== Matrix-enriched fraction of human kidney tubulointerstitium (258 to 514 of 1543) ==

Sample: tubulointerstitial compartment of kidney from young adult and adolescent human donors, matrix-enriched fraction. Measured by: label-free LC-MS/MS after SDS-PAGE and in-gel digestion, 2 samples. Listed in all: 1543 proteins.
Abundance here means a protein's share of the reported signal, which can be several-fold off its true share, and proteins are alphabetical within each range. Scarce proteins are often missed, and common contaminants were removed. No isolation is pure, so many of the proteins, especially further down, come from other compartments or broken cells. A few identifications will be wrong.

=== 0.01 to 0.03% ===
gene name	protein name
A0A087WTI3	NADH dehydrogenase [ubiquinone] iron-sulfur protein 7, mitochondrial
ABAT	4-aminobutyrate aminotransferase, mitochondrial
ABHD14B	cDNA FLJ52710, highly similar to Abhydrolase domain-containing protein 14B
ACAA1	cDNA FLJ55549, highly similar to 3-ketoacyl-CoA thiolase, peroxisomal
ACADSB	Short/branched chain specific acyl-CoA dehydrogenase, mitochondrial
ACIN1	Apoptotic chromatin condensation inducer in the nucleus
ACSM2A	Acyl-coenzyme A synthetase ACSM2A, mitochondrial
ACTN1	Alpha-actinin-1
ALDH1B1	Aldehyde dehydrogenase X, mitochondrial
ANPEP	aminopeptidase
ANXA5	Annexin A5
AP2B1	AP complex subunit beta
ARF3	ADP-ribosylation factor 3
ATP1B1	Sodium/potassium-transporting ATPase subunit beta-1
ATP5J2-PTCD1	ATP5J2-PTCD1 readthrough
ATP5PB	ATP synthase peripheral stalk subunit b, mitochondrial
ATP6V1B2	V-type proton ATPase subunit B, brain isoform
ATP6V1H	V-type proton ATPase subunit H
BHMT2	S-methylmethionine--homocysteine S-methyltransferase BHMT2
C7	cDNA, FLJ93143, highly similar to Homo sapiens complement component 7 (C7), mRNA
CA1	Carbonic anhydrase 1
CFL1	Cofilin-1
CLIC4	chloride intracellular channel protein
CNP	2',3'-cyclic-nucleotide 3'-phosphodiesterase
COL5A1	collagen type V alpha 1
COL5A2	Collagen alpha-2(V) chain
CTNNA1	Catenin alpha-1
CTNND1	Catenin delta-1
CYB5R1	NADH-cytochrome b5 reductase 1
CYP27A1	Sterol 26-hydroxylase, mitochondrial
DAB2	Disabled homolog 2
DBT	Lipoamide acyltransferase component of branched-chain alpha-keto acid dehydrogenase complex, mitochondrial
DDX39B	Spliceosome RNA helicase DDX39B
DDX3X	ATP-dependent RNA helicase DDX3X
DDX5	cDNA FLJ53366, highly similar to Probable ATP-dependent RNA helicase DDX5
DECR1	2,4-dienoyl-CoA reductase [(3E)-enoyl-CoA-producing], mitochondrial
DLD	Dihydrolipoyl dehydrogenase
DLST	Dihydrolipoyllysine-residue succinyltransferase component of 2-oxoglutarate dehydrogenase complex, mitochondrial
DMGDH	Dimethylglycine dehydrogenase, mitochondrial
DPEP1	dipeptidase
ECHDC3	testis tissue sperm-binding protein Li 76m
ECI2	Enoyl-CoA delta isomerase 2, mitochondrial
EEF2	Elongation factor 2
EIF4A3	Eukaryotic initiation factor 4A-III
EMILIN1	EMILIN-1
EPB41L3	Band 4.1-like protein 3
ETFB	Electron transfer flavoprotein subunit beta
ETFDH	Electron transfer flavoprotein ubiquinone oxidoreductase
EZR	Ezrin
FECH	ferrochelatase
FGB	Fibrinogen beta chain
FTL	Ferritin light chain
GALK1	Galactokinase
GLYATL1	cDNA FLJ58110, highly similar to Homo sapiens glycine-N-acyltransferase-like 1 (GLYATL1), mRNA
GNB2	Guanine nucleotide-binding protein G(I)/G(S)/G(T) subunit beta-2
GPX4	Glutathione peroxidase
GSTM3	Glutathione S-transferase Mu 3
H2BC20P	Putative histone H2B type 2-C
HNRNPA0	Heterogeneous nuclear ribonucleoprotein A0
HNRNPA1	Heterogeneous nuclear ribonucleoprotein A1
HNRNPD	heterogeneous nuclear ribonucleoprotein D0
HNRNPF	Heterogeneous nuclear ribonucleoprotein F
HNRNPK	cDNA FLJ54552, highly similar to Heterogeneous nuclear ribonucleoprotein K
HNRNPL	Heterogeneous nuclear ribonucleoprotein L
HPX	Hemopexin
HSD17B10	3-hydroxyacyl-CoA dehydrogenase type-2
HSD17B4	cDNA, FLJ92803, highly similar to Homo sapiens hydroxysteroid (17-beta) dehydrogenase 4 (HSD17B4), mRNA
HSP90B1	Endoplasmin
HSPA5	Endoplasmic reticulum chaperone BiP
IARS2	cDNA FLJ75180, highly similar to Homo sapiens mitochondrial isoleucine tRNA synthetase, mRNA
IDH3A	Isocitrate dehydrogenase
IGHG2	Uncharacterized protein DKFZp686I04196
KRT7	Keratin, type II cytoskeletal 7
LDHB	L-lactate dehydrogenase B chain
LDHD	Probable D-lactate dehydrogenase, mitochondrial
LMNB1	Lamin-B1
LYZ	Lysozyme C
MAT2A	S-adenosylmethionine synthase isoform type-2
MATN2	matrilin 2, isoform CRA_a
MGST3	Glutathione S-transferase 3, mitochondrial
MIF	Macrophage migration inhibitory factor
MSRA	Mitochondrial peptide methionine sulfoxide reductase
MTARC2	Mitochondrial amidoxime reducing component 2
MTHFD1	C-1-tetrahydrofolate synthase, cytoplasmic
MYO1B	Unconventional myosin-Ib
NDUFS2	NADH dehydrogenase [ubiquinone] iron-sulfur protein 2, mitochondrial
NDUFS3	NADH dehydrogenase [ubiquinone] iron-sulfur protein 3, mitochondrial
NUMA1	Nuclear mitotic apparatus protein 1
NUP210	Nuclear pore membrane glycoprotein 210
PEBP1	Phosphatidylethanolamine-binding protein 1
PGK1	Phosphoglycerate kinase 1
PML	Protein PML
PMVK	Phosphomevalonate kinase
PRDX6	Peroxiredoxin-6
PRPF6	Pre-mRNA-processing factor 6
PRPF8	Pre-mRNA-processing-splicing factor 8
PTGES3	Prostaglandin E synthase 3
RAB5C	Ras-related protein Rab-5C
RAP1A	Ras-related protein Rap-1A
RHOA	Transforming protein RhoA
RNPS1	RNA-binding protein with serine-rich domain 1
RPL14	cDNA FLJ75556, highly similar to Homo sapiens ribosomal protein L14, mRNA
RPL18	60S ribosomal protein L18
RPL24	Large ribosomal subunit protein eL24
RPL27A	ribosomal protein L27A
RPL4	Large ribosomal subunit protein uL4
RPL7	60S ribosomal protein L7
RPL7A	Large ribosomal subunit protein eL8
RPS8	Small ribosomal subunit protein eS8
RPS9	Rps9 protein
S100A9	Protein S100-A9
SDHA	Succinate dehydrogenase [ubiquinone] flavoprotein subunit, mitochondrial
SERPINA3	Alpha-1-antichymotrypsin
SERPINC1	Antithrombin-III
SFXN1	Sideroflexin-1
SLC12A1	Solute carrier family 12 member 1
STAT3	Signal transducer and activator of transcription 3
SUN2	cDNA FLJ55508, highly similar to Sad1/unc-84-like protein 2
SUPT16H	FACT complex subunit SPT16
SYNE2	Nesprin-2
TGFBI	Transforming growth factor-beta-induced protein ig-h3
TIMP3	Metalloproteinase inhibitor 3
TLN1	Talin-1
TOP1	DNA topoisomerase 1
TPI1	Triosephosphate isomerase
TPM1	Tropomyosin alpha-1 chain
TTR	Transthyretin
TUBB2A	Tubulin beta-2A chain
TXN	Thioredoxin
UBA1	Ubiquitin-like modifier-activating enzyme 1
UGT1A9	UDP-glucuronosyltransferase 1A9
VDAC3	Non-selective voltage-gated ion channel VDAC3
VWA1	von Willebrand factor A domain-containing protein 1
YWHAE	14-3-3 protein epsilon

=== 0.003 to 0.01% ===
symbol	protein
A0A024RB27	hCG24991, isoform CRA_a
ABCD3	ATP-binding cassette sub-family D member 3
ACAD11	Acyl-CoA dehydrogenase family member 11
ACOT1	cDNA FLJ54503, highly similar to Acyl-coenzyme A thioesterase 1
AKR7A3	Aldo-keto reductase family 7 member A3
ALDH3A2	Aldehyde dehydrogenase family 3 member A2
ALDH7A1	Alpha-aminoadipic semialdehyde dehydrogenase
ALDH8A1	2-aminomuconic semialdehyde dehydrogenase
ANXA11	Annexin
ANXA4	Annexin A4
ANXA7	Annexin
ARF6	ADP-ribosylation factor 6
ARL2	ADP-ribosylation factor-like protein 2
BDH2	Dehydrogenase/reductase SDR family member 6
C8B	cDNA, FLJ79108, highly similar to Complement component C8 beta chain
C9JIZ6	Prosaposin
CANX	Calnexin
CAT	Catalase
CCT3	T-complex protein 1 subunit gamma
CCT4	T-complex protein 1 subunit delta
CDC42	Cell division control protein 42 homolog
CDH16	Cadherin-16
CHMP1A	Charged multivesicular body protein 1a
CHMP4B	Charged multivesicular body protein 4b
COASY	Bifunctional coenzyme A synthase
COX7A2	Cytochrome c oxidase subunit 7A2, mitochondrial
CRYL1	Lambda-crystallin homolog
CS	Citrate synthase, mitochondrial
CTNNB1	cDNA FLJ59565, highly similar to Beta-catenin
CTSG	Cathepsin G
CYC1	Uncharacterized protein
DARS2	Aspartate--tRNA ligase, mitochondrial
DDX18	ATP-dependent RNA helicase DDX18
DEK	Protein DEK
DHRS4	Dehydrogenase/reductase SDR family member 4
DPT	Dermatopontin
EHD1	cDNA FLJ55347, highly similar to EH-domain-containing protein 1
EHD4	EH domain-containing protein 4
EIF5A	eukaryotic translation initiation factor 5A
FBL	FBL protein
FGA	Fibrinogen alpha chain
FGG	Fibrinogen gamma chain
FH	Fumarate hydratase, mitochondrial
FLNB	filamin B, beta (actin binding protein 278), isoform CRA_a
FTSJ3	pre-rRNA 2'-O-ribose RNA methyltransferase FTSJ3
GAL3ST1	cDNA, FLJ93581, highly similar to Homo sapiens galactose-3-O-sulfotransferase 1 (GAL3ST1), mRNA
GCDH	Glutaryl-CoA dehydrogenase, mitochondrial
GRHPR	Glyoxylate reductase/hydroxypyruvate reductase
GSTP1	Glutathione S-transferase P
GTPBP4	GTP-binding protein 4
HDGFL3	Hepatoma-derived growth factor-related protein 3
HKDC1	
HMGB1	High mobility group protein B1
HNRNPA3	Heterogeneous nuclear ribonucleoprotein A3
HNRNPUL2-BSCL2	Heterogeneous nuclear ribonucleoprotein U-like protein 2
HSDL2	Hydroxysteroid dehydrogenase-like protein 2
IGHA1	SNC73 protein
IGL@	IGL@ protein
IQGAP2	Ras GTPase-activating-like protein IQGAP2
LGALS1	Galectin-1
LTF	lactoferrin
MAOA	amine oxidase
MAOB	Amine oxidase [flavin-containing] B
MME	membrane metallo-endopeptidase
MPST	3-mercaptopyruvate sulfurtransferase
MTCH2	Mitochondrial carrier homolog 2
MYO1D	Unconventional myosin-Id
NCL	nucleolin, isoform CRA_c
NDRG1	Transformation-related protein 14
NDUFA12	NADH dehydrogenase [ubiquinone] 1 alpha subcomplex subunit 12
NDUFA6	NADH dehydrogenase [ubiquinone] 1 alpha subcomplex subunit 6
NDUFS8	NADH dehydrogenase [ubiquinone] iron-sulfur protein 8, mitochondrial
NIPSNAP1	Protein NipSnap homolog 1
NOP56	cDNA FLJ76962, highly similar to Homo sapiens nucleolar protein 5A (56kDa with KKE/D repeat) (NOL5A), mRNA
NOP58	Nucleolar protein 58
NUBPL	Iron-sulfur cluster transfer protein NUBPL
PBLD	Phenazine biosynthesis-like domain-containing protein
PCBP2	Poly(rC)-binding protein 2
PCCB	Propionyl-CoA carboxylase beta chain, mitochondrial
PDHA1	Pyruvate dehydrogenase E1 component subunit alpha, somatic form, mitochondrial
PDHB	Pyruvate dehydrogenase E1 component subunit beta, mitochondrial
PDIA6	Protein disulfide-isomerase A6
PHGDH	D-3-phosphoglycerate dehydrogenase
PLG	Plasminogen
PLPBP	Pyridoxal phosphate homeostasis protein
PPM1G	PPM1G protein
PRDX3	Thioredoxin-dependent peroxide reductase, mitochondrial
PRELP	Prolargin
PTBP1	polypyrimidine tract binding protein 1, isoform CRA_b
RAB15	Ras-related protein Rab-15
RAC1	Ras-related C3 botulinum toxin substrate 1
RAN	GTP-binding nuclear protein RAN
RBM14	RNA-binding protein 14
RBM39	cDNA FLJ58459, highly similar to RNA-binding region-containing protein 2
RPL13A	60S ribosomal protein L13a
RPL15	ribosomal protein L15
RPL17	60S ribosomal protein L17
RPL18A	60S ribosomal protein L18a
RPL6	Large ribosomal subunit protein eL6
RPLP0	Large ribosomal subunit protein uL10
RPS13	Small ribosomal subunit protein uS15
RPS15A	40S ribosomal protein S15a
RPS2	Ribosomal protein S2
RPS4X	RPS4X protein
RPS6	Small ribosomal subunit protein eS6
SAA1	Serum amyloid A-1 protein
SAP18	Histone deacetylase complex subunit SAP18
SDHB	Succinate dehydrogenase [ubiquinone] iron-sulfur subunit, mitochondrial
SERPINF1	Pigment epithelium-derived factor
SERPINH1	Serpin H1
SHMT2	Serine hydroxymethyltransferase, mitochondrial
SLC25A6	ADP/ATP translocase 3
SLC27A2	Long-chain fatty acid transport protein 2
SLIRP	SRA stem-loop-interacting RNA-binding protein, mitochondrial
SNRNP200	U5 small nuclear ribonucleoprotein 200 kDa helicase
SNX3	Sorting nexin-3
SUN1	SUN domain-containing protein 1
TCP1	T-complex protein 1 subunit alpha
TNS1	TNS1 protein
TPP1	cDNA FLJ58558, highly similar to Tripeptidyl-peptidase 1
TSFM	Elongation factor Ts, mitochondrial
UBTF	cDNA FLJ77827, highly similar to Human upstream binding factor (hUBF)
UGDH	UDP-glucose 6-dehydrogenase